## Zymomonas mobilis ZMO1773, Aldo/keto reductase

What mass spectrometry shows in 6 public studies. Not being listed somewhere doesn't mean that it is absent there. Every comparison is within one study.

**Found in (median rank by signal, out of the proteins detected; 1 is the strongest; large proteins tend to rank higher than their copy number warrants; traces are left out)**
- cultured cells [no. 690 of 1500 (6 studies, 330 to 1000)]

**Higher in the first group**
- cell pellets of Zymomonas mobilis ZM4 expressing Caulobacter crescentus glycosyl hydrolase GH3; cellobiose-adapted growth vs glucose growth: 2.2× (n=3)
- cell pellets of Zymomonas mobilis ZM4 expressing Caulobacter crescentus glycosyl hydrolase GH3; sucrose-adapted growth vs glucose growth: 2.2× (n=3)
- extracellular fraction (culture supernatant) of Zymomonas mobilis ZM4 expressing Caulobacter crescentus glycosyl hydrolase GH3; cellobiose-adapted growth vs glucose growth: 1.6× (n=3)
- Zymomonas mobilis ZM4 cells grown in minimal medium with glucose vs Zymomonas mobilis ZM4 cells grown in rich medium with glucose; minimal vs rich medium, anaerobic, growth phase: 1.6× (n=3)
- anaerobic minimal-medium cultures of Zymomonas mobilis ZM4 grown on glucose; 6 h vs first sample during ammonium-limited shift to N2 fixation: 1.9× (n=3)
- Zymomonas mobilis ZM4 cultures grown anaerobically; 0.15 M isobutanol vs untreated minimal medium: 1.6× (n=4)